Title: VIT_07s0104g00600, Elongation factor Tu in Vitis vinifera [A5BV56]

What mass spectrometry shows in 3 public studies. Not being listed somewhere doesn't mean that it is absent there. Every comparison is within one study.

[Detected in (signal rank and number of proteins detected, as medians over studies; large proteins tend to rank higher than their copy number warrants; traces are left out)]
• leaf (Vitis vinifera with Grapevine red blotch virus)	#310 of 3000 (1 study)
• leaf	#320 of 2900 (1 study)
• leaf petiole (Vitis vinifera with Grapevine red blotch virus)	#390 of 4000 (1 study)
• leaf petiole	#420 of 3900 (1 study)
• berry mesocarp	#370 of 1400 (1 study)
• berry skin	#370 of 1000 (1 study)
• berry skin (Vitis vinifera with Vitis berlandieri with Vitis riparia)	#400 of 1000 (1 study)
• berry skin (Vitis vinifera with Vitis labrusca)	#400 of 820 (1 study)
• young leaf	#690 of 2400 (1 study)
• young leaf (Vitis vinifera with Grapevine red blotch virus)	#690 of 2400 (1 study)

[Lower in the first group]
• veraison vs pre-veraison — berry mesocarp of Niagara Rosada grapevine — 1.7× (n=3)